Title: Targeted metabolite panel in wild-type mouse heart ventricles at ZT6

Heart ventricles from 10-week-old male wild-type mice were collected at ZT6, six hours after lights-on and in the middle of the mouse rest phase, then snap-frozen. Targeted triple-quadrupole LC-MS/MS measured a fixed panel of central carbon metabolites, amino acids, acylcarnitines, nucleotides and polyamines. These animals are the controls for a cardiomyocyte-specific Rev-erb alpha/beta knockout.

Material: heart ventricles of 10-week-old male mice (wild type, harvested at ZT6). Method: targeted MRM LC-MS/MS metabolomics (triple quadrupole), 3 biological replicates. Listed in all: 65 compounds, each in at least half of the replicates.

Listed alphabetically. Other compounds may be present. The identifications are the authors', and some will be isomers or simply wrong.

• 2-Oxoglutaric acid
• Adenine
• Adenosine
• ADP
• Alanine
• AMP
• Arginine
• Asparagine
• Aspartic acid
• CAR 16:0
• CAR 2:0
• CAR 3:0
• CAR 4:0
• CAR 5:0
• CAR 7:0
• CAR 8:0
• Carnitine
• CDP
• cis-Aconitic acid
• Citric acid
• Citrulline
• CMP
• Cytidine
• Cytosine
• Deoxycarnitine
• dGMP
• Erythrose 4-phosphate
• Fumaric acid
• Glucose 6-phosphate or Fructose 6-phosphate
• Glucose or Fructose
• Glutamic acid
• Glutamine
• Glycerol 3-phosphate
• GMP
• Guanine
• Guanosine
• Histidine
• Homocysteine
• Homoserine
• Hydroxyglutaric acid
• Hypoxanthine
• IMP
• Inosine
• Isoleucine
• Lactic acid
• Lysine
• Malic acid
• Methionine
• Methylglutarylcarnitine
• Ornithine
• Pentose phosphate
• Phenylalanine
• Proline
• Putrescine
• Serine
• Spermidine
• Spermine
• Succinic acid
• Succinyl-CoA
• Threonine
• Tryptophan
• Tyrosine
• Uridine
• Valine
• Xanthine

This is a predefined panel and is not ranked by abundance. It covers TCA cycle intermediates, hexose phosphates, amino acids, short- to long-chain acylcarnitines, purine and pyrimidine nucleosides and nucleotides, and the polyamines putrescine, spermidine and spermine.